# PDZ and LIM domain 2 (PDLIM2) in Sus scrofa

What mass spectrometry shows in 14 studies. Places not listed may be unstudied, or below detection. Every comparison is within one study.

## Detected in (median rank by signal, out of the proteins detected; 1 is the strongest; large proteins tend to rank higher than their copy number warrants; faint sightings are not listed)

glomerulus | no. 48 of 1400 (1 study)
artery | no. 660 of 2100 (1 study)
lung lower lobe | no. 920 of 3200 (1 study)
lung upper lobe | no. 880 of 2900 (1 study)
lung | no. 860 of 2800 (2 studies, 620 to 1100)
peripheral blood mononuclear cells | no. 960 of 2800 (1 study)
lung | no. 1200 of 4200 (2 studies, 1100 to 1200)
duodenum | no. 1200 of 3500 (1 study)
IPEC-J2 cells | no. 940 of 2000 (1 study)
IPEC-J2 cells (Sus scrofa with Salmonella enterica) | no. 960 of 2100 (1 study)
jejunum | no. 1400 of 3500 (1 study)
anterior pituitary cells | no. 2200 of 6400 (1 study)
pancreatic ductal organoids | no. 2800 of 8300 (1 study)
breast | no. 1400 of 2200 (1 study)
kidney | no. 1800 of 3300 (1 study)
liver | no. 3400 of 5600 (1 study)